== Timm50, Mitochondrial import inner membrane translocase subunit TIM50, Mus musculus [Q9D880] (entries 1 to 222 of 444) ==

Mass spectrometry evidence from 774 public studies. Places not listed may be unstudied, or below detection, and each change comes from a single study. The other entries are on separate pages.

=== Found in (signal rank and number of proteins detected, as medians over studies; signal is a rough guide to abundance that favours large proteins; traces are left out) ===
- NSC-34 cells  no. 310 of 6300 (1 study)
- hepatoma cells  no. 440 of 8600 (1 study)
- N9 microglia  no. 480 of 6300 (1 study)
- mini-oocytes  no. 490 of 6000 (1 study)
- J774A.1 cells  no. 380 of 3200 (2 studies, 230 to 520)
- Neuro-2a cells  no. 510 of 5200 (4 studies, 360 to 610)
- adipose tissue  no. 670 of 6500 (1 study)
- reprogrammed hepatocytes  no. 570 of 3800 (1 study)
- cardiac outflow tract  no. 730 of 6200 (1 study)
- brown adipose tissue  no. 580 of 3800 (12 studies, middle half 520 to 780)
- BMA3.1A7 cells  no. 710 of 5500 (1 study)
- intestinal epithelial cells  no. 820 of 7300 (1 study)
- right ventricle  no. 670 of 4800 (4 studies, 550 to 790)
- Y1 cells  no. 590 of 3400 (1 study)
- left ventricle  no. 700 of 4700 (6 studies, 520 to 790)
- gastric epithelial cells  no. 690 of 4400 (1 study)
- spermatocytes  no. 880 of 7000 (1 study)
- J774A.1 cells (Mus musculus with Mycobacterium smegmatis)  no. 220 of 430 (1 study)
- anterior presomitic mesoderm  no. 920 of 7500 (1 study)
- liver-recruited macrophages  no. 730 of 4600 (1 study)
- somites  no. 980 of 7500 (1 study)
- E0771 cells  no. 880 of 6000 (1 study)
- hematopoietic progenitor cells  no. 940 of 6600 (1 study)
- primary neurons  no. 1100 of 9200 (1 study)
- activated CD4+ T cells  no. 810 of 4600 (2 studies, 790 to 820)
- small intestine epithelium  no. 800 of 4200 (2 studies, 580 to 1000)
- colon epithelium (Mus musculus with Citrobacter rodentium)  no. 980 of 6300 (1 study)
- immortalized macrophages  no. 880 of 4900 (1 study)
- cardiomyocytes  no. 540 of 1800 (3 studies, 390 to 840)
- fetal liver HSPCs  no. 780 of 3800 (1 study)
- MEF cells  no. 920 of 5100 (1 study)
- spinal cord stem cell cultures  no. 900 of 4900 (1 study)
- intestinal crypt (Paneth cell-enriched)  no. 410 of 1000 (1 study)
- induced regulatory T cells  no. 800 of 3800 (1 study)
- LM3 cells  no. 1000 of 5800 (1 study)
- skeletal muscle fibers  no. 470 of 1200 (2 studies, 400 to 530)
- left atrium  no. 970 of 5300 (2 studies, 940 to 990)
- mixed forebrain culture  no. 780 of 3300 (1 study)
- posterior presomitic mesoderm  no. 1200 of 7400 (1 study)
- 3T3-L1 adipocytes  no. 640 of 2200 (1 study)
- jejunum  no. 1100 of 6700 (2 studies, 1000 to 1200)
- MutuDC cells  no. 1100 of 6400 (1 study)
- BV-2 cells  no. 1100 of 6000 (5 studies, 590 to 1500)
- Hoxb8 progenitor cells  no. 970 of 4800 (1 study)
- CD8+ T cells  no. 1100 of 6500 (15 studies, middle half 820 to 1500)
- IMG microglial cells  no. 1300 of 7700 (2 studies, 960 to 1600)
- spermatogonia  no. 1100 of 5900 (2 studies, 940 to 1300)
- head  no. 1100 of 5800 (1 study)
- lung adenocarcinoma cells  no. 1100 of 5500 (1 study)
- Hepa 1-6 cells  no. 1200 of 6100 (2 studies, 800 to 1500)
- embryo  no. 1100 of 5400 (2 studies, 1000 to 1200)
- gastruloids  no. 1100 of 5000 (1 study)
- C2C12 cells  no. 1200 of 6100 (2 studies, 1100 to 1300)
- bEnd.3 cells  no. 1100 of 5300 (2 studies, 980 to 1200)
- right atrium  no. 1100 of 5500 (2 studies, 1100 to 1200)
- primary myoblasts  no. 1100 of 5000 (2 studies, 880 to 1300)
- heart left ventricle  no. 820 of 2900 (7 studies, 350 to 1100)
- intestinal organoids  no. 1000 of 4600 (3 studies, 780 to 1800)
- macrophages  no. 1200 of 5500 (2 studies, 870 to 1400)
- thymus  no. 1400 of 7800 (3 studies, 1100 to 1400)
- blastocyst  no. 1000 of 4300 (4 studies, 550 to 1200)
- CT26 cells  no. 730 of 2100 (1 study)
- pancreatic cancer organoids  no. 1100 of 5100 (1 study)
- heart  no. 960 of 3600 (33 studies, middle half 730 to 1100)
- GT1-7 cells  no. 970 of 3700 (1 study)
- stomach  no. 1400 of 7700 (3 studies, 1400 to 2000)
- superior mesenteric artery  no. 790 of 2400 (1 study)
- gonadal adipose tissue  no. 1300 of 6400 (1 study)
- pancreatic islets  no. 1400 of 7200 (4 studies, 970 to 1800)
- colon epithelial cells  no. 1100 of 4700 (5 studies, 730 to 1900)
- kidney  no. 1200 of 5100 (27 studies, middle half 840 to 1400)
- blood progenitor cells  no. 1500 of 8300 (1 study)
- intestinal crypts  no. 1000 of 3800 (2 studies, 310 to 1700)
- TtT/GF cells  no. 740 of 2000 (1 study)
- pancreatic cancer cells  no. 1400 of 7100 (1 study)
- Pfa1 cells  no. 1100 of 4100 (1 study)
- subcutaneous white adipose tissue  no. 1300 of 6100 (3 studies, 1100 to 1500)
- neural stem cells  no. 1000 of 3600 (4 studies, 790 to 1100)
- RAW264.7 cells  no. 1200 of 4900 (5 studies, 770 to 1300)
- osteoclasts  no. 1000 of 3400 (1 study)
- AML12 cells  no. 1100 of 4100 (3 studies, 790 to 1100)
- gonadal white adipocytes  no. 1500 of 7600 (1 study)
- cortical astrocytes  no. 1400 of 6500 (1 study)
- round spermatids  no. 1300 of 6100 (2 studies, 1200 to 1500)
- activated B cells  no. 1500 of 7800 (2 studies, 1100 to 2000)
- late 1-cell embryo  no. 1300 of 5200 (2 studies, 1100 to 1500)
- bone marrow pro/pre-B cells  no. 1100 of 4200 (1 study)
- cancer-associated fibroblasts  no. 1300 of 5500 (1 study)
- Ba/F3 cells  no. 1200 of 4900 (3 studies, 1100 to 1500)
- fibroblasts  no. 1400 of 6400 (2 studies, 1100 to 1700)
- hippocampal neurons  no. 1500 of 7300 (2 studies)
- kidney tubules  no. 1400 of 6100 (2 studies)
- cortical neurons  no. 1300 of 5200 (8 studies, middle half 1200 to 1900)
- sperm  no. 1200 of 4200 (3 studies, 730 to 1600)
- paw skin  no. 1500 of 6900 (2 studies)
- Purkinje cells  no. 940 of 2600 (1 study)
- heart infarct border zone  no. 990 of 2900 (1 study)
- colon crypt stem cells  no. 740 of 1600 (1 study)
- soleus muscle  no. 1200 of 4200 (7 studies, 240 to 1900)
- AML cells  no. 1400 of 5600 (1 study)
- MIN6 cells  no. 1400 of 5600 (2 studies, 1300 to 1500)
- embryonic stem cells  no. 1300 of 5000 (25 studies, middle half 1100 to 1900)
- pluripotent stem cells  no. 1600 of 7000 (1 study)
- cytotoxic T cells  no. 1500 of 6600 (5 studies, 1200 to 1900)
- C2C12 myotubes  no. 1100 of 3700 (4 studies, 780 to 1400)
- leukemia stem cells  no. 1400 of 6100 (2 studies, 1300 to 1600)
- MII oocytes  no. 1300 of 5200 (3 studies, 1300 to 1500)
- NCU10K cells  no. 1100 of 3600 (1 study)
- colon absorptive progenitor cells  no. 760 of 1600 (1 study)
- embryonic cerebral cortex  no. 1500 of 6200 (2 studies, 1200 to 1800)
- muscle satellite cells  no. 970 of 2700 (1 study)
- full-grown oocytes  no. 1200 of 3800 (2 studies, 730 to 1600)
- NIH-3T3 cells  no. 1300 of 4900 (7 studies, 1100 to 1900)
- subcutaneous adipose tissue  no. 1500 of 6200 (2 studies, 1100 to 1900)
- bone marrow inflammatory monocytes  no. 1600 of 6700 (1 study)
- naive CD4+ T cells  no. 1200 of 3800 (3 studies, 820 to 1600)
- KPK cells  no. 1200 of 3700 (1 study)
- lymph node fibroblastic reticular cells  no. 1000 of 2800 (1 study)
- activated splenocytes  no. 1400 of 5000 (1 study)
- peritoneal mast cells  no. 1300 of 4700 (1 study)
- KP-1 cells  no. 1200 of 3600 (1 study)
- retinal progenitor cells  no. 1300 of 4700 (1 study)
- peritoneal macrophages  no. 1600 of 6800 (1 study)
- small intestine  no. 1500 of 6000 (2 studies, 820 to 2200)
- large intestine  no. 1700 of 7300 (1 study)
- colon enterocytes  no. 750 of 1500 (1 study)
- calvarial osteoblasts  no. 1400 of 4800 (1 study)
- spinal cord macrophages  no. 1800 of 8400 (1 study)
- activated T cells  no. 940 of 2300 (1 study)
- primary hepatocytes  no. 1400 of 4900 (2 studies, 1100 to 1600)
- muscle stem cells  no. 1500 of 5900 (2 studies, 1300 to 1700)
- pancreas  no. 1600 of 7000 (3 studies, 1300 to 1900)
- MPC3 cells  no. 1000 of 2500 (1 study)
- preCFU-E bone marrow progenitors  no. 1300 of 4400 (1 study)
- CGR8 cells  no. 1500 of 6000 (1 study)
- oocytes and preimplantation embryos  no. 1000 of 2600 (1 study)
- neuroblastoma tumor  no. 1800 of 8200 (2 studies, 1000 to 2600)
- spleen B cells  no. 1500 of 5900 (2 studies, 1400 to 1700)
- cerebral microvessels  no. 960 of 2300 (1 study)
- oocytes  no. 1200 of 3600 (4 studies, 640 to 1700)
- pancreatic epithelial cells  no. 1500 of 5400 (1 study)
- back skin  no. 1200 of 3600 (1 study)
- cultured hippocampal neurons  no. 1300 of 4400 (1 study)
- T cells  no. 1700 of 6800 (2 studies, 1400 to 1900)
- ileum  no. 1600 of 6100 (1 study)
- splenic red pulp macrophages  no. 1600 of 6400 (1 study)
- granulosa cells  no. 1100 of 3200 (1 study)
- corpus callosum  no. 1500 of 5100 (2 studies, 1300 to 1600)
- lung tumor-derived cells  no. 860 of 1800 (1 study)
- visceral adipose tissue  no. 1600 of 6300 (2 studies, 1100 to 2100)
- glomeruli  no. 2000 of 9700 (1 study)
- proximal colon  no. 1600 of 5900 (1 study)
- morula  no. 1200 of 3300 (3 studies, 1100 to 1300)
- microglia  no. 1600 of 6000 (9 studies, middle half 1400 to 1800)
- bone marrow  no. 1400 of 4400 (4 studies, 1100 to 2400)
- dorsal root ganglion  no. 1800 of 7900 (3 studies, 1600 to 2700)
- intestinal smooth muscle  no. 640 of 960 (1 study)
- diaphragm  no. 1600 of 6100 (1 study)
- cerebellum  no. 1400 of 4500 (10 studies, middle half 1200 to 1800)
- spleen  no. 1700 of 6300 (12 studies, middle half 1200 to 2200)
- cortical cultures (Mus musculus with Human alphaherpesvirus 1)  no. 1300 of 4100 (1 study)
- thalamus  no. 2000 of 8800 (1 study)
- brain endothelial cells  no. 1400 of 4300 (5 studies, 1000 to 1700)
- B16-F10 cells  no. 1800 of 7400 (1 study)
- tendon  no. 1100 of 3000 (2 studies, 430 to 1900)
- liver  no. 1500 of 4900 (83 studies, middle half 1300 to 1700)
- muscle  no. 1300 of 3500 (2 studies, 1100 to 1400)
- glomerulus  no. 1500 of 5100 (4 studies, 950 to 2500)
- distal colon  no. 1600 of 6000 (1 study)
- cultured microglia  no. 1800 of 7000 (1 study)
- cortical cultures  no. 1400 of 4200 (1 study)
- femur  no. 1700 of 6200 (1 study)
- sciatic nerve  no. 1800 of 6700 (4 studies, 1300 to 2100)
- trachea  no. 770 of 1300 (1 study)
- brainstem  no. 1500 of 5000 (2 studies, 1300 to 1700)
- embryonic fibroblasts  no. 1500 of 4800 (26 studies, middle half 1100 to 1600)
- preosteoclasts  no. 1600 of 5600 (1 study)
- γδT17 cells  no. 1700 of 6100 (1 study)
- late 2-cell embryo  no. 1600 of 5200 (2 studies, 1400 to 1700)
- MH22a cells  no. 1700 of 6300 (1 study)
- T-cell blasts  no. 1400 of 4100 (1 study)
- embryo head  no. 1900 of 7400 (1 study)
- intestinal villus  no. 710 of 1000 (1 study)
- inhibitory forebrain neurons  no. 1400 of 3800 (1 study)
- hypothalamus  no. 1600 of 5000 (8 studies, middle half 1200 to 1900)
- iKras PDAC cells  no. 1600 of 5100 (1 study)
- cortex  no. 1600 of 5400 (2 studies, 1500 to 1800)
- bone marrow-derived dendritic cells  no. 1200 of 2900 (2 studies, 1200 to 1300)
- B16 cells  no. 1700 of 5600 (1 study)
- cecum  no. 1500 of 4200 (1 study)
- CD4+ T cells  no. 1800 of 6600 (8 studies, middle half 1400 to 2700)
- mIMCD-3 cells  no. 1600 of 5100 (2 studies, 1300 to 1900)
- Th2 cells  no. 1900 of 7200 (2 studies, 1900 to 2000)
- RAW264.7 cells (Mus musculus with Streptococcus suis)  no. 1200 of 2800 (1 study)
- forebrain excitatory neurons  no. 1600 of 4700 (1 study)
- hippocampus  no. 1500 of 4400 (36 studies, middle half 1400 to 1900)
- lymph node T cells  no. 1900 of 7000 (1 study)
- mast cells  no. 1900 of 6600 (1 study)
- Paneth cells  no. 1600 of 4600 (1 study)
- lung tumor  no. 1600 of 5000 (2 studies, 1200 to 2000)
- intestine  no. 2000 of 7600 (3 studies, 1300 to 3400)
- LSK hematopoietic stem and progenitor cells  no. 900 of 1500 (1 study)
- Hoxb8-derived neutrophils  no. 1400 of 3900 (1 study)
- kidney medullary cells  no. 1500 of 4200 (1 study)
- peritoneal exudate cells  no. 1600 of 4700 (1 study)
- bone marrow-derived dendritic cells (Mus musculus with Murine coronavirus)  no. 1200 of 2600 (1 study)
- Paneth cells (Mus musculus with Salmonella enterica)  no. 1600 of 4600 (1 study)
- aorta  no. 1500 of 4400 (3 studies, 1300 to 1900)
- tenocytes  no. 1800 of 6200 (1 study)
- ovary  no. 2000 of 6900 (2 studies, 1700 to 2300)
- brain  no. 1600 of 4700 (44 studies, middle half 1400 to 2000)
- retina  no. 1600 of 4500 (11 studies, middle half 1400 to 2000)
- kidney (Mus musculus with Mouse kidney parvovirus)  no. 1100 of 2100 (1 study)
- immortalized bone marrow-derived macrophages  no. 1700 of 5100 (3 studies, 660 to 2200)
- astrocytes  no. 2000 of 6800 (2 studies, 1400 to 2600)
- forebrain  no. 2100 of 7600 (1 study)
- tibialis anterior muscle  no. 1200 of 2500 (2 studies, 1100 to 1200)
- pelvis  no. 1900 of 6100 (1 study)
- hepatocytes  no. 1500 of 3900 (5 studies, 700 to 3000)
- cerebral cortex  no. 1600 of 4500 (15 studies, middle half 1300 to 2000)
- CLU177 cells  no. 1600 of 4100 (1 study)
- colon  no. 1500 of 3700 (10 studies, middle half 1400 to 1800)